Title: CTHT_0005690 – Small ribosomal subunit protein uS5m in Chaetomium thermophilum [G0RY75]

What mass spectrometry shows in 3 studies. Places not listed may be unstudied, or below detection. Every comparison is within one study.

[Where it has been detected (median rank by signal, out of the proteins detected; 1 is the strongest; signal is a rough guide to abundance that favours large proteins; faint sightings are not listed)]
* mycelium [no. 770 of 3700 (1 study)]
* cultured cells [no. 1700 of 5000 (1 study)]

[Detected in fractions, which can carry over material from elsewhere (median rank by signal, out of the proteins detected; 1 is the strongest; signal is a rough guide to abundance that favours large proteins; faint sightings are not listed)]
* cultured cells, high-molecular-weight SEC fractions [no. 420 of 3000 (1 study)]